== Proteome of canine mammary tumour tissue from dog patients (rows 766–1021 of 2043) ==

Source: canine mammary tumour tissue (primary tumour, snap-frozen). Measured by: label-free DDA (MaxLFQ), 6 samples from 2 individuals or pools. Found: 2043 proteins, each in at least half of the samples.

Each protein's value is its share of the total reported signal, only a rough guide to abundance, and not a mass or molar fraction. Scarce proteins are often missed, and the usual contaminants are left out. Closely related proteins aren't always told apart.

- SPARC Osteonectin: 0.016%
- RPS8 40S ribosomal protein S8: 0.016%
- SLC4A1 Anion exchange protein: 0.016%
- ACSS2 Propionate--CoA ligase: 0.016%
- PRPF8 Pre-mRNA processing factor 8: 0.016%
- SAMHD1 Deoxynucleoside triphosphate triphosphohydrolase SAMHD1: 0.016%
- TWF2 Twinfilin actin binding protein 2: 0.016%
- FBLL1 Fibrillarin like 1: 0.016%
- DNAJC6 Adenylate kinase 4, mitochondrial: 0.016%
- SCRN2 Secernin 2: 0.016%
- TNC Tenascin C: 0.016%
- A0A5F4C4W3 2-phospho-D-glycerate hydro-lyase: 0.016%
- SORBS1 Sorbin and SH3 domain containing 1: 0.016%
- SEC22B SEC22 homolog B, vesicle trafficking protein (gene/pseudogene): 0.016%
- S100A14 S100 calcium binding protein A14: 0.016%
- TKFC ATP-dependent dihydroxyacetone kinase: 0.016%
- NPC1 NPC intracellular cholesterol transporter 1: 0.016%
- PCBD1 4a-hydroxytetrahydrobiopterin dehydratase: 0.016%
- BAG6 BCL2-associated athanogene 6: 0.016%
- DPP3 Dipeptidyl peptidase 3: 0.016%
- PYCR3 Pyrroline-5-carboxylate reductase: 0.016%
- PODN Podocan: 0.015%
- TIMM8A Mitochondrial import inner membrane translocase subunit: 0.015%
- ATL3 Atlastin GTPase 3: 0.015%
- IMPDH2 Inosine-5-monophosphate dehydrogenase: 0.015%
- NDUFC2 NADH dehydrogenase [ubiquinone] 1 subunit C2: 0.015%
- ITGA3 Integrin subunit alpha 3: 0.015%
- U2AF1 Uncharacterized protein: 0.015%
- AGL Glycogen debranching enzyme: 0.015%
- SNRPD1 Small nuclear ribonucleoprotein Sm D1: 0.015%
- NCLN Nicalin: 0.015%
- EIF4H Eukaryotic translation initiation factor 4H: 0.015%
- FAM120A Family with sequence similarity 120A: 0.015%
- RPL30 60S ribosomal protein L30: 0.015%
- SNRPG Small nuclear ribonucleoprotein G: 0.015%
- SEPTIN10 Septin 10: 0.015%
- RTRAF RNA transcription, translation and transport factor protein: 0.015%
- CAMK2D Calcium/calmodulin-dependent protein kinase: 0.015%
- PALM Paralemmin: 0.015%
- MTDH Metadherin: 0.015%
- PDHB Pyruvate dehydrogenase E1 component subunit beta: 0.015%
- LUC7L2 Uncharacterized protein: 0.015%
- ATP2B1 Calcium-transporting ATPase: 0.015%
- GARS1 Diadenosine tetraphosphate synthetase: 0.015%
- PCK2 Phosphoenolpyruvate carboxykinase (GTP): 0.015%
- ADD3 Adducin 3: 0.015%
- STOML2 Stomatin like 2: 0.015%
- E2QXN9 CBS domain-containing protein: 0.015%
- PSMD11 Proteasome 26S subunit, non-ATPase 11: 0.015%
- SRSF10 Serine and arginine rich splicing factor 10: 0.015%
- SERPIND1 Serpin family D member 1: 0.015%
- FBP1 Fructose-bisphosphatase: 0.015%
- ME1 Malic enzyme: 0.014%
- PSMB9 Proteasome subunit beta: 0.014%
- SERPINA3 Serpin family A member 3: 0.014%
- TMEM33 Transmembrane protein 33: 0.014%
- MAPK3 Mitogen-activated protein kinase: 0.014%
- SARDH Sarcosine dehydrogenase: 0.014%
- IARS1 Isoleucyl-tRNA synthetase: 0.014%
- VAMP3 Vesicle associated membrane protein 3: 0.014%
- QSOX1 Sulfhydryl oxidase: 0.014%
- HLA-DQB2 Major histocompatibility complex, class II, DQ beta 2: 0.014%
- SLC9A3R2 Na(+)/H(+) exchange regulatory cofactor NHE-RF: 0.014%
- LPP LIM domain containing preferred translocation partner in lipoma: 0.014%
- HCLS1 Hematopoietic cell-specific Lyn substrate 1: 0.014%
- SPINT1 Serine peptidase inhibitor, Kunitz type 1: 0.014%
- ADD1 Adducin 1: 0.014%
- TXNRD1 Thioredoxin-disulfide reductase: 0.014%
- PGAM5 PGAM family member 5, mitochondrial serine/threonine protein phosphatase: 0.014%
- CPN2 Carboxypeptidase N subunit 2: 0.014%
- SCARB2 Scavenger receptor class B member 2: 0.014%
- HRG Histidine rich glycoprotein: 0.014%
- LOC100856005 DH domain-containing protein: 0.014%
- HOOK3 Hook microtubule tethering protein 3: 0.014%
- SLC25A11 Solute carrier family 25 member 11: 0.014%
- LAMB3 Laminin subunit beta 3: 0.014%
- GALNT2 Polypeptide N-acetylgalactosaminyltransferase: 0.014%
- SNX3 Sorting nexin 3: 0.014%
- AARS1 Alanine--tRNA ligase: 0.014%
- NAXD ATP-dependent (S)-NAD(P)H-hydrate dehydratase: 0.014%
- EIF3K Eukaryotic translation initiation factor 3 subunit K: 0.014%
- ERP44 Endoplasmic reticulum protein 44: 0.014%
- MYH10 Myosin heavy chain 10: 0.014%
- ARL8B ADP ribosylation factor like GTPase 8B: 0.014%
- CTSB Cathepsin B: 0.014%
- ANP32A Acidic leucine-rich nuclear phosphoprotein 32 family member A: 0.014%
- ATP2A2 Sarcoplasmic/endoplasmic reticulum calcium ATPase 2: 0.014%
- HARS1 Histidine--tRNA ligase, cytoplasmic: 0.014%
- SERPINF1 Serpin family F member 1: 0.014%
- RALY RRM domain-containing protein: 0.014%
- PGK1 Phosphoglycerate kinase: 0.014%
- SUMO1 Small ubiquitin-related modifier: 0.014%
- DDX6 RNA helicase: 0.014%
- SEC13 GATOR complex protein SEC13: 0.014%
- RUVBL1 RuvB-like helicase: 0.014%
- NAGK GlcNAc kinase: 0.014%
- GNAQ Guanine nucleotide-binding protein G(q) subunit alpha: 0.013%
- SMPDL3A Acid sphingomyelinase-like phosphodiesterase: 0.013%
- SNRPD3 Small nuclear ribonucleoprotein Sm D3: 0.013%
- PDLIM3 PDZ and LIM domain 3: 0.013%
- G3BP1 G3BP stress granule assembly factor 1: 0.013%
- SEC24B SEC24 homolog B, COPII coat complex component: 0.013%
- PAFAH1B1 Platelet-activating factor acetylhydrolase IB subunit alpha: 0.013%
- PLD3 Phospholipase D family member 3: 0.013%
- CORO7 Coronin: 0.013%
- GPLD1 Glycosyl-phosphatidylinositol-specific phospholipase D: 0.013%
- NAA10 GlcNAc 2-epimerase: 0.013%
- ALOX15 Arachidonate 15-lipoxygenase: 0.013%
- SH3GLB2 SH3 domain containing GRB2 like, endophilin B2: 0.013%
- STT3B Dolichyl-diphosphooligosaccharide--protein glycosyltransferase subunit STT3B: 0.013%
- PGRMC2 Progesterone receptor membrane component 2: 0.013%
- ENPP1 Ectonucleotide pyrophosphatase/phosphodiesterase 1: 0.013%
- SF3B1 Splicing factor 3b subunit 1: 0.013%
- TCERG1 Transcription elongation regulator 1: 0.013%
- NNT Proton-translocating NAD(P)(+) transhydrogenase: 0.013%
- GC Gc-globulin: 0.013%
- EML2 EMAP like 2: 0.013%
- ARF6 ADP ribosylation factor 6: 0.013%
- TRIP10 Thyroid hormone receptor interactor 10: 0.013%
- CD93 CD93 molecule: 0.013%
- GSTO1 Glutathione-dependent dehydroascorbate reductase: 0.013%
- H6PD Hexose-6-phosphate dehydrogenase/glucose 1-dehydrogenase: 0.013%
- GPX1 Glutathione peroxidase: 0.013%
- CSPG4 Chondroitin sulfate proteoglycan 4: 0.013%
- F11 Coagulation factor XI: 0.013%
- MDH1 Malate dehydrogenase: 0.013%
- MARS1 Methionine--tRNA ligase, cytoplasmic: 0.013%
- IGFBP4 Insulin-like growth factor-binding protein 4: 0.013%
- NUP93 Nuclear pore complex protein Nup93: 0.013%
- FLNC Filamin C: 0.013%
- TBCD Tubulin-specific chaperone D: 0.013%
- PSMB3 Proteasome subunit beta: 0.013%
- CCT6A Chaperonin containing TCP1 subunit 6A: 0.013%
- WDR18 WD repeat domain 18: 0.013%
- FLII FLII actin remodeling protein: 0.013%
- RRAGA Ras related GTP binding A: 0.013%
- PRICKLE2 26S proteasome non-ATPase regulatory subunit 6: 0.013%
- LIN7C Lin-7 homolog C, crumbs cell polarity complex component: 0.013%
- RPL4 Large ribosomal subunit protein uL4: 0.013%
- TUBA4A Tubulin alpha chain: 0.013%
- ATAD3A ATPase family AAA domain containing 3A: 0.012%
- TOR1AIP1 Torsin 1A interacting protein 1: 0.012%
- PROCR MHC_I-like_Ag-recog domain-containing protein: 0.012%
- POGLUT3 Protein O-glucosyltransferase 3: 0.012%
- ALDH18A1 Delta-1-pyrroline-5-carboxylate synthase: 0.012%
- SPON1 F-spondin: 0.012%
- RAD21 RAD21 cohesin complex component: 0.012%
- NARS1 Asparagine--tRNA ligase: 0.012%
- TRIM29 Tripartite motif containing 29: 0.012%
- COL7A1 Collagen type VII alpha 1 chain: 0.012%
- TPM1 Tropomyosin 1: 0.012%
- ACOT9 Acyl-CoA thioesterase 9: 0.012%
- UBA7 Ubiquitin like modifier activating enzyme 7: 0.012%
- EPS8L2 EPS8 like 2: 0.012%
- TNRC6B Trinucleotide repeat containing adaptor 6B: 0.012%
- GALT Galactose-1-phosphate uridylyltransferase: 0.012%
- RRAS RAS related: 0.012%
- RAC1 Ras-related C3 botulinum toxin substrate 1: 0.012%
- AP2B1 AP complex subunit beta: 0.012%
- ETF1 Eukaryotic peptide chain release factor subunit 1: 0.012%
- LONP1 Lon protease homolog, mitochondrial: 0.012%
- RPS11 Small ribosomal subunit protein uS17: 0.012%
- C8A Complement C8 alpha chain: 0.012%
- PRKAR2A Protein kinase cAMP-dependent type II regulatory subunit alpha: 0.012%
- DKC1 Dyskerin pseudouridine synthase 1: 0.012%
- SCAMP3 Secretory carrier-associated membrane protein: 0.012%
- C1S Complement C1s: 0.012%
- GUSB Beta-glucuronidase: 0.012%
- CSE1L Chromosome segregation 1-like protein: 0.012%
- NOP56 NOP56 ribonucleoprotein: 0.012%
- PSMC4 26S proteasome AAA-ATPase subunit RPT3: 0.012%
- PDGFRB Platelet-derived growth factor receptor beta: 0.012%
- PDLIM5 PDZ and LIM domain 5: 0.012%
- LOC100049001 Tryptase: 0.012%
- PGM3 Phosphoacetylglucosamine mutase: 0.012%
- BCHE Carboxylic ester hydrolase: 0.012%
- FABP4 Adipocyte-type fatty acid-binding protein: 0.011%
- MTCH1 Mitochondrial carrier 1: 0.011%
- PDLIM4 PDZ and LIM domain 4: 0.011%
- ALCAM Activated leukocyte cell adhesion molecule: 0.011%
- ENTPD3 Ectonucleoside triphosphate diphosphohydrolase 3: 0.011%
- PDCD4 Programmed cell death protein 4: 0.011%
- ATP2B4 Calcium-transporting ATPase: 0.011%
- RABEP2 Rab GTPase-binding effector protein 2: 0.011%
- TNPO1 Transportin 1: 0.011%
- LETM1 Leucine zipper-EF-hand-containing transmembrane protein 1: 0.011%
- ACAA1 Acetyl-CoA acyltransferase 1: 0.011%
- STAT1 Signal transducer and activator of transcription: 0.011%
- UGGT1 UDP-glucose glycoprotein glucosyltransferase 1: 0.011%
- ACSL1 Acyl-CoA synthetase long chain family member 1: 0.011%
- SIRT5 NAD-dependent protein deacylase sirtuin-5, mitochondrial: 0.011%
- PSMA7 Proteasome subunit alpha 7: 0.011%
- CSNK2A1 Protein kinase domain-containing protein: 0.011%
- STX4 Syntaxin 4: 0.011%
- CAP1 Adenylyl cyclase-associated protein: 0.011%
- BCKDHA 2-oxoisovalerate dehydrogenase subunit alpha: 0.011%
- PSMD12 Proteasome 26S subunit, non-ATPase 12: 0.011%
- BST1 ADP-ribosyl cyclase/cyclic ADP-ribose hydrolase: 0.011%
- PLEKHA6 Pleckstrin homology domain containing A6: 0.011%
- STAB1 Stabilin 1: 0.011%
- ALDH6A1 Aldehyde dehydrogenase 6 family member A1: 0.011%
- CD177 CD177 molecule: 0.011%
- GBE1 1,4-alpha-glucan branching enzyme: 0.011%
- MTA2 Metastasis associated 1 family member 2: 0.011%
- PLS3 Plastin 3: 0.011%
- IGHM Immunoglobulin heavy constant mu: 0.011%
- DNAJB1 DnaJ heat shock protein family (Hsp40) member B1: 0.011%
- WASHC4 WASH complex subunit 4: 0.011%
- AFDN Afadin, adherens junction formation factor: 0.011%
- ACBD3 Acyl-CoA binding domain containing 3: 0.011%
- LGALS9 Galectin: 0.011%
- IGFBP2 Insulin-like growth factor-binding protein 2: 0.011%
- PMM2 Phosphomannomutase: 0.011%
- BAK1 BCL2 antagonist/killer 1: 0.011%
- NDUFA12 NADH dehydrogenase [ubiquinone] 1 alpha subcomplex subunit 12: 0.011%
- TAP1 Uncharacterized protein: 0.011%
- METTL26 Methyltransferase like 26: 0.011%
- ITGA5 Integrin subunit alpha 5: 0.011%
- ESYT2 Extended synaptotagmin 2: 0.011%
- SCLY Selenocysteine lyase: 0.011%
- SNTB1 Syntrophin beta 1: 0.011%
- TTC38 Tetratricopeptide repeat protein 38: 0.011%
- TIMP1 Metalloproteinase inhibitor 1: 0.011%
- LACTB2 Beta-lactamase-like protein 2: 0.011%
- SARS1 Seryl-tRNA synthetase: 0.011%
- SRRM2 Serine/arginine repetitive matrix 2: 0.011%
- IGFBP7 Insulin like growth factor binding protein 7: 0.011%
- SMU1 SMU1 DNA replication regulator and spliceosomal factor: 0.011%
- PRKCSH Glucosidase 2 subunit beta: 0.011%
- GFPT1 Glutamine--fructose-6-phosphate transaminase (isomerizing): 0.011%
- GPX3 Glutathione peroxidase: 0.011%
- NIPSNAP3B Nipsnap homolog 3B: 0.011%
- C1R Complement subcomponent C1r: 0.011%
- FUCA1 Tissue alpha-L-fucosidase: 0.011%
- PPM1F Protein phosphatase, Mg2+/Mn2+ dependent 1F: 0.011%
- AKAP12 A-kinase anchoring protein 12: 0.01%
- CNOT1 CCR4-NOT transcription complex subunit 1: 0.01%
- RPL6 60S ribosomal protein L6: 0.01%
- DNAJB2 DnaJ heat shock protein family (Hsp40) member B2: 0.01%
- CPT2 Carnitine palmitoyltransferase 2: 0.01%
- DDX46 RNA helicase: 0.01%
- UBXN1 UBX domain protein 1: 0.01%
- CALB2 Calretinin: 0.01%
- GOLGB1 Golgin B1: 0.01%
- CNP 2,3-cyclic-nucleotide 3-phosphodiesterase: 0.01%
- ALDH3A2 Aldehyde dehydrogenase 3 family member A2: 0.01%
- SMUG1 Single-strand-selective monofunctional uracil-DNA glycosylase 1: 0.01%
- NSF Vesicle-fusing ATPase: 0.01%
- GRN Granulin precursor: 0.01%
- SERPINB8 Serpin family B member 8: 0.01%
- PPP1CC Serine/threonine-protein phosphatase PP1-gamma catalytic subunit: 0.01%
- PREB Prolactin regulatory element binding: 0.01%
- GSS Glutathione synthetase: 0.01%
- SMC1A Structural maintenance of chromosomes protein: 0.01%
- RCC1 Regulator of chromosome condensation 1: 0.01%
- DSP Desmoplakin: 0.01%